3-Methylcytidine

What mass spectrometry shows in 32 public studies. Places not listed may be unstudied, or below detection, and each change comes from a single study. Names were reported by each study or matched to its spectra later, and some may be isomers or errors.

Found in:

* blood plasma (Homo sapiens): 9 studies
* blood serum (Mus musculus): 4 studies
* urine (Homo sapiens): 3 studies
* blood plasma (Mus musculus): 2 studies
* cecal contents (Mus musculus): 2 studies
* blood serum (Homo sapiens): 1 study
* blood serum (Homo sapiens with Plasmodium falciparum): 1 study
* jejunum lumen (Homo sapiens): 1 study
* fallopian tube epithelial cells (Homo sapiens): 1 study
* ovarian cancer cells (Homo sapiens): 1 study
* A549 cells (Homo sapiens): 1 study
* A549 cells (Homo sapiens with Rickettsia parkeri): 1 study
* cerebrospinal fluid (Homo sapiens): 1 study
* IMR-90 cells (Homo sapiens): 1 study
* cecum (Mus musculus with Escherichia coli): 1 study
* cecal contents (Mus musculus with Eggerthella lenta): 1 study
* large intestine contents (Mus musculus): 1 study
* large intestine contents (Mus musculus with Eggerthella lenta): 1 study
* small intestine contents (Mus musculus): 1 study
* small intestine contents (Mus musculus with Eggerthella lenta): 1 study
* cultured kidney cells (Mus musculus): 1 study
* colon mucosa (Mus musculus): 1 study
* proximal small intestine contents (Mus musculus): 1 study
* mid small intestine contents (Mus musculus): 1 study
* distal small intestine contents (Mus musculus): 1 study
* hippocampus (Rattus norvegicus): 1 study
* blood plasma (Rattus norvegicus): 1 study
* small intestine lumen (microbial community with Homo sapiens): 1 study
* stool (microbial community with Homo sapiens): 1 study

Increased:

* Plasmodium falciparum malaria vs before infection, in serum of children: 1.8× (n=99)
* amoxicillin vs vehicle, in luminal contents of the cecum of C57BL/6 mice: 17× (n=6)
* amoxicillin vs vehicle, in luminal contents of the colon of C57BL/6 mice: 13× (n=5)
* amoxicillin vs vehicle, in luminal contents of the distal small intestine of C57BL/6 mice: 13× (n=6)
* amoxicillin vs vehicle, in luminal contents of the mid small intestine of C57BL/6 mice: 3.8× (n=6)
* monocrotaline with vehicle vs control, in right ventricular free wall of adult male rats: 1.6× (n=10)

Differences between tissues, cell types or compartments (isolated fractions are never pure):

* olfactory bulb vs cerebral cortex, in brain regions of 92-week-old wild-type C57BL/6N mice: 1.5× higher (n=15)